**CHLRE_10g447950v5 Uncharacterized protein, Chlamydomonas reinhardtii**

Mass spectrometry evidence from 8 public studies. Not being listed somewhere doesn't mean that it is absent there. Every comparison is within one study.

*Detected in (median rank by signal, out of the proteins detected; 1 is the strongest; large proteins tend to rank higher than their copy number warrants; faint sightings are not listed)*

* cultured cells	no. 1100 of 2400 (6 studies, 710 to 2300)

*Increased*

* Chlamydomonas reinhardtii CC-4349 cells grown photoautotrophically | very low CO2 (24 h) vs high CO2, in wild type | 2.2x (n=6)

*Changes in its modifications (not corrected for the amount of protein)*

* S67 phosphorylation (CHLRE_10g447950v5): Chlamydomonas reinhardtii cells | PetD ΔN vs wild type | 2.5x higher (n=4)
* S70 phosphorylation (CHLRE_10g447950v5): Chlamydomonas reinhardtii cells | PetD ΔN vs wild type | 3.5x higher (n=4)